**VC_2698, Aspartate ammonia-lyase in Vibrio cholerae**

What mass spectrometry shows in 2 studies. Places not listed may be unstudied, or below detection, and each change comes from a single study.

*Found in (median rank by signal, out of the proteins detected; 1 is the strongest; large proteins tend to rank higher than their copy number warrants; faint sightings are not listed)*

* cultured cells	rank 93 of 2200 (1 study)

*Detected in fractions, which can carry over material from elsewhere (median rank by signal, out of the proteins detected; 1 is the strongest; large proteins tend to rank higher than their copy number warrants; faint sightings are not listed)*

* cultured cells, membranes	rank 170 of 1700 (1 study)

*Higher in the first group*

* Vibrio cholerae cells | luxO and hapR double knockout vs luxO knockout | 1.7x (n=4)

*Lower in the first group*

* Vibrio cholerae cells | rpoN knockout vs wild type | 1.9x (n=4)
* Vibrio cholerae cells | luxO knockout vs wild type | 1.8x (n=4)
* Vibrio cholerae N16961 cells | hapR complemented vs parent strain | 1.5x (n=4)